**Protein transport protein Sec61 subunit beta (SEC61B) in Macaca fascicularis**

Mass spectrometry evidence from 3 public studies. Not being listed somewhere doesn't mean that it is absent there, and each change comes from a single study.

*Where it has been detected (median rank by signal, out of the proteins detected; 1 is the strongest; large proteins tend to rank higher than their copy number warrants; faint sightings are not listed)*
- liver; no. 1000 of 4300 (1 study)
- spinal cord; no. 2000 of 5200 (1 study)
- cerebral cortex; no. 2700 of 5300 (1 study)

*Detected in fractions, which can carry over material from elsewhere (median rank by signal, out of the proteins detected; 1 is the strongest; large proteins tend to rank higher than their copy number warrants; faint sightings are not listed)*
- cerebral cortex, synaptosomes; no. 2300 of 7900 (1 study)